Cysteine synthase (RCS1) in Oryza sativa

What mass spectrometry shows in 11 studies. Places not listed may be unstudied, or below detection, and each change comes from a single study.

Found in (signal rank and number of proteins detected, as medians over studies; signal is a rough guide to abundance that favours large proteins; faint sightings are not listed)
* cultured cells	#150 of 1900 (1 study)
* seedling	#240 of 4200 (1 study)
* leaf	#270 of 2900 (7 studies, 200 to 910)
* leaf (Oryza sativa with Schizotetranychus oryzae)	#170 of 510 (1 study)
* leaf (Oryza sativa with Magnaporthe oryzae)	#390 of 2300 (1 study)
* shoot (Oryza sativa with Rhizoctonia solani)	#630 of 4300 (1 study)
* shoot	#660 of 4300 (1 study)
* seed	#1300 of 6000 (1 study)
* anther	#870 of 1700 (1 study)

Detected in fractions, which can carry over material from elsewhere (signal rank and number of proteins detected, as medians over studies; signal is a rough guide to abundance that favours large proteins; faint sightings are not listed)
* shoot, extracellular vesicles (Oryza sativa with Rhizoctonia solani)	#590 of 3300 (1 study)
* shoot, extracellular vesicles	#680 of 3900 (1 study)

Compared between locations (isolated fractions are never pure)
* seed vs leaf [Oryza sativa]: 5.8× lower (n=3)